# 3-Furoic acid

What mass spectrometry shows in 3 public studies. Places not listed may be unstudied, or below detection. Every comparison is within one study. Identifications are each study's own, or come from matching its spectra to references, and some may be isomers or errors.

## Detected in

  blood plasma (Homo sapiens); 1 study
  blood serum (Mus musculus); 1 study

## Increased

  feces of female C57BL/6J mice bearing subcutaneous tumors; high-cellulose purified diet vs low-fiber purified diet, both with anti-PD-1: 2x (n=6)